Cebpd – CCAAT/enhancer-binding protein delta, Mus musculus [Q00322]

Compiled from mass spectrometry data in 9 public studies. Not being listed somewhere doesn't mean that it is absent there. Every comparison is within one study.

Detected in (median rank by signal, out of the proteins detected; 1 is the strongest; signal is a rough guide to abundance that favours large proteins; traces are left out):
• NIH-3T3 cells — no. 4000 of 6800 (1 study)

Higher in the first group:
• LPS (24 h) vs untreated, in Kdm5b knockout cells [immortalized adult-derived mouse microglial (IMG) cells]: 4.2× (n=3)
• LPS (200 ng/ml, 8 h) vs untreated [immortalized bone marrow-derived macrophages (iBMDMs) from mouse]: 6.8× (n=4)
• LPS (6 h) vs untreated [immortalized mouse macrophages (wild type)]: quantified only in WT LPS 6 h (n=3)
• LPS (6 h) vs untreated, in MARCKS knockout cells [immortalized mouse macrophages with CRISPR MARCKS knockout]: quantified only in KO LPS 6 h (n=3)
• LPS (24 h) vs untreated, in MARCKS knockout cells [immortalized mouse macrophages with CRISPR MARCKS knockout]: quantified only in KO LPS 24 h (n=3)
• GCN2iB vs DMSO, in normal arginine medium [mouse MBEC4 brain microvascular endothelial cells]: 1.5× (n=3)
• LPS vs untreated, in ROSA control knockout cells [RAW264.7-Dox-Cas9 mouse macrophage cells with Cas9 induced by doxycycline]: 19× (n=3)

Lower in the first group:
• Psmb7 knockout vs ROSA control knockout, both stimulated with LPS [RAW264.7-Dox-Cas9 mouse macrophage cells with Cas9 induced by doxycycline]: 1.8× (n=3)

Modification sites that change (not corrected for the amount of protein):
• S10 phosphorylation (Q00322): dexamethasone vs untreated, both insulin-stimulated [mouse 3T3-L1 adipocytes differentiated in culture]: 11× higher (n=4)
• S10 phosphorylation (Q00322): dexamethasone vs untreated, both unstimulated [mouse 3T3-L1 adipocytes differentiated in culture]: 14× higher (n=4)
• S10 phosphorylation (Q00322): HBSS starvation (1 h) vs fed DMEM, in ULK1-re-expressing cells [ULK1/ULK2 double knockout mouse embryonic fibroblasts]: 4.6× lower (n=5)
• S191 phosphorylation (Q00322): HBSS starvation (1 h) vs fed DMEM, in ULK1-re-expressing cells [ULK1/ULK2 double knockout mouse embryonic fibroblasts]: 5.8× lower (n=5)
• S191 phosphorylation (Q00322): pilocarpine-induced status epilepticus vs mock treatment, both 4 h after, diazepam given to both [hippocampus of adult male C57BL/6N mice]: 1.5× higher (n=4)